# Stool metabolites of Bangladeshi infants at 6 months compared with birth (HILIC positive-mode LC-MS)

Stool from infants in a community cohort in peri-urban Dhaka was compared between the first days of life and 6 months of age. Early stool is mostly meconium formed before bacterial colonization, while around 6 months complementary foods begin to join breast milk and the gut microbiota expands. Polar metabolites were measured by hydrophilic-interaction LC-MS in positive ion mode.

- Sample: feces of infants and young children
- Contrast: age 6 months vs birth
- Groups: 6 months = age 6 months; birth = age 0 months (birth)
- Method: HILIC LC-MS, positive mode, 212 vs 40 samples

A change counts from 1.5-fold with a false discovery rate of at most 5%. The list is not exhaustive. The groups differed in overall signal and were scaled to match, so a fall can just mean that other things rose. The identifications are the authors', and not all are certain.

Of 394 compounds tested, 116 were higher and 59 lower in “6 months” than in “birth”.

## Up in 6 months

| metabolite | fold change |
| --- | --- |
| CAR 18:2 | 27-fold |
| CAR 18:1 | 18-fold |
| Histidinol | 17-fold |
| Gln-Gln | 11-fold |
| Isoleucyl-Alanine | 7.4-fold |
| N-Acetylhistamine | 7.4-fold |
| Linoleoyl ethanolamide | 6.8-fold |
| Lys-Gln | 6.4-fold |
| 5-Methylcytosine | 6.2-fold |
| Glutaminyl-isoleucine | 6.1-fold |
| N1-Acetylspermidine | 6.1-fold |
| Deoxyadenosine | 6-fold |
| Phe-Tyr | 6-fold |
| Hippuric acid | 5.7-fold |
| Tyr-Leu | 5.6-fold |
| S-Adenosylmethionine | 5.4-fold |
| Alanyl-lysine or Lysyl-alanine | 5.2-fold |
| Glu-Leu | 5.1-fold |
| Ala-Arg or Arg-Ala | 5.1-fold |
| Glutamyl-Alanine | 4.8-fold |
| N-Acetylputrescine | 4.8-fold |
| Ala-Thr | 4.6-fold |
| CAR 18:1;O | 4.6-fold |
| Phenylacetylglycine | 4.6-fold |
| 1-Methylhistamine | 4.5-fold |
| Galactose | 4.3-fold |
| Ser-Thr | 4.3-fold |
| Thr-Asp | 4.3-fold |
| Glutaminyl-alanine or Alanyl-glutamine | 4.2-fold |
| Tryptophyl-Leucine | 4.1-fold |
| Tyrosyl-Valine | 4.1-fold |
| Lys-Leu | 4.1-fold |
| Genistein | 4-fold |
| Arg-Thr | 3.9-fold |
| Valyl-Methionine | 3.8-fold |
| Tyr-Tyr | 3.8-fold |
| Thiamine | 3.5-fold |
| 1,5-Isoquinolinediol | 3.5-fold |
| Ile-Ile | 3.5-fold |
| Ala-Ala | 3.4-fold |
| Tyramine | 3.4-fold |
| CAR 18:0 | 3.3-fold |
| N-Acetylcadaverine | 3.2-fold |
| Cytidine | 3.1-fold |
| GABA | 3.1-fold |
| Phe-Leu | 3.1-fold |
| Methionyl-Valine | 3.1-fold |
| Asn-Ile | 3.1-fold |
| Alanyl-phenylalanine or Phenylalanyl-alanine | 3-fold |
| Met-Leu | 3-fold |
| Arg-Ser | 3-fold |
| Dipeptide | 3-fold |
| N6,N6-Dimethyllysine | 2.9-fold |
| CAR 16:0 | 2.7-fold |
| Bilirubin | 2.7-fold |
| Ile-Thr | 2.7-fold |
| Tyr-Pro | 2.6-fold |
| Ser-Lys | 2.6-fold |
| CAR 14:0 | 2.6-fold |
| Nicotinic acid | 2.6-fold |
| Pterin | 2.5-fold |
| Proline | 2.5-fold |
| Glycine | 2.5-fold |
| 5'-Methylthioadenosine | 2.5-fold |
| LPE 17:0 | 2.5-fold |
| N6-Methyllysine | 2.5-fold |
| Asparaginyl-Lysine | 2.4-fold |
| Ser-Ser | 2.4-fold |
| Thr-Thr | 2.4-fold |
| 4-Hydroxyhippuric acid | 2.4-fold |
| CAR 18:0;OH | 2.4-fold |
| Val-Ile | 2.4-fold |
| Isoleucine | 2.3-fold |
| CAR 14:2 | 2.3-fold |
| N-Acetylalanine | 2.2-fold |
| Arg-Leu | 2.2-fold |
| Adenosine | 2.1-fold |
| Phe-Thr | 2.1-fold |
| Alanine | 2.1-fold |
| Trp-Pro | 2.1-fold |
| N-Acetylmethionine | 2.1-fold |
| Ser-Val | 2.1-fold |
| Threonyl-Proline | 2.1-fold |
| Cytosine | 2.1-fold |
| Thymidine | 2.1-fold |
| Valine | 2.1-fold |
| Aminoisobutyric acid | 2-fold |
| Seryl-isoleucine | 2-fold |
| Deoxycytidine | 2-fold |
| Nor-psi-tropine | 2-fold |
| His-Leu | 2-fold |
| N-Acetylglutamic acid | 2-fold |
| Val-Asp | 2-fold |
| Guanine | 2-fold |
| Cyclomethyltryptophan | 2-fold |
| N1,N12-Diacetylspermine | 2-fold |
| Ile-Pro | 1.9-fold |
| Ala-His | 1.9-fold |
| 3-Dehydroxycarnitine | 1.9-fold |
| Xanthine | 1.8-fold |
| Taurine | 1.8-fold |
| Val-Glu | 1.8-fold |
| 5-Methylcytidine | 1.7-fold |
| Pro-Met | 1.7-fold |
| CAR 14:0;OH | 1.7-fold |
| N-Acetyltryptophan | 1.7-fold |
| Glycyl-Valine | 1.7-fold |
| 7-Methylguanine | 1.7-fold |
| His-Val | 1.6-fold |
| His-Pro | 1.6-fold |
| LPE 16:0 | 1.6-fold |
| 4-Aminohippuric acid | 1.6-fold |
| Methionine | 1.6-fold |
| Tryptophan | 1.5-fold |
| 7alpha-Hydroxy-4-cholesten-3-one | 1.5-fold |
| N-Monomethylarginine | 1.5-fold |

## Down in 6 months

| name | fold change |
| --- | --- |
| Stercobilin | 81-fold |
| C-Glycosyltryptophan | 68-fold |
| CAR DC5:0 | 40-fold |
| Glycocholic acid | 34-fold |
| PC 31:0 | 29-fold |
| CAR 6:0;DC | 25-fold |
| Glycodeoxycholic acid | 25-fold |
| N-Acetylcysteine | 18-fold |
| 5-Hydroxylysine | 17-fold |
| N-Eicosanoyl ethanolamine | 17-fold |
| CAR DC3:0(2Me) | 16-fold |
| Inosine | 16-fold |
| 1-Methylnicotinamide | 16-fold |
| SPB 22:1;O2 | 14-fold |
| SM 18:1;O2/16:1 | 13-fold |
| Guanosine | 13-fold |
| Cer 17:1;O2/20:0 | 12-fold |
| PC 32:0 | 11-fold |
| PC 34:3 | 9.4-fold |
| Piperine | 9.3-fold |
| Cer 18:1;O2/17:0 | 8.4-fold |
| Neopterin | 8.2-fold |
| Caffeine | 8.2-fold |
| Metronidazole | 7.9-fold |
| 1-Methyluric acid | 7.9-fold |
| Sphingosine 20:1;O2 | 7.8-fold |
| Phenylacetylglutamine | 7.5-fold |
| PC 30:0 | 7.3-fold |
| Solanidine | 6.5-fold |
| Hydroxymetronidazole | 6.3-fold |
| Lauryldiethanolamine | 6.1-fold |
| LPC 14:0 | 5.6-fold |
| 1,7-Dimethyluric acid | 5.5-fold |
| Cer 18:2;O2/16:0 | 5.4-fold |
| 3,4-Dimethoxybenzaldehyde | 5.3-fold |
| 7-Methyladenine | 5.1-fold |
| Deoxycortisol | 5-fold |
| LPC 16:1 | 4.7-fold |
| PC O-32:1 | 4.5-fold |
| Pro-Pro | 4.3-fold |
| LPC O-16:1 | 4.3-fold |
| 13-cis-Retinoic acid | 4.2-fold |
| CAR 9:0 | 4.2-fold |
| N-Acetylgalactosamine | 4-fold |
| N-Methylproline | 3.8-fold |
| N-Acetylhistidine | 3.8-fold |
| CAR 5:1 | 3.8-fold |
| Sphingosine | 3.7-fold |
| trans-3-Hydroxycotinine | 3.7-fold |
| LPC 18:3 | 3.5-fold |
| 2'-O-Methylguanosine | 3.5-fold |
| Uric acid | 3.5-fold |
| DMGV | 3.5-fold |
| Dihydrocholesterol | 3.4-fold |
| Hemin | 3.2-fold |
| Proline betaine | 3.2-fold |
| SPB 16:1;O2 | 3.2-fold |
| Palmitoleoyl ethanolamide | 3.1-fold |
| Cer 18:1;O2/20:0 | 3.1-fold |

Higher at 6 months are long-chain acylcarnitines, dipeptides and bacterial amine products such as N-acetylhistamine, 1-methylhistamine, N1-acetylspermidine and N-acetylputrescine. Stercobilin, C-glycosyltryptophan, glycocholic and glycodeoxycholic acids, and the dicarboxylic acylcarnitines CAR DC5:0 and CAR 6:0;DC are much lower. The baseline is meconium, a material quite unlike later stool.